Title: Ino80 Chromatin-remodeling ATPase INO80, Rattus norvegicus

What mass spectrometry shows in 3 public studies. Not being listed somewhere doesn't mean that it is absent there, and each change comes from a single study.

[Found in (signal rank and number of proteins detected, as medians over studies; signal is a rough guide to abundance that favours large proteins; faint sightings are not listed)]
- R28 cells; no. 2500 of 4200 (1 study)
- NR8383 cells; no. 3900 of 6000 (1 study)
- INS-1E cells; no. 6400 of 10000 (1 study)

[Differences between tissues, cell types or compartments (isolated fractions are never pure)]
- nucleus vs total lysate, in Rattus norvegicus INS-1E cells: 2.9x higher (n=3)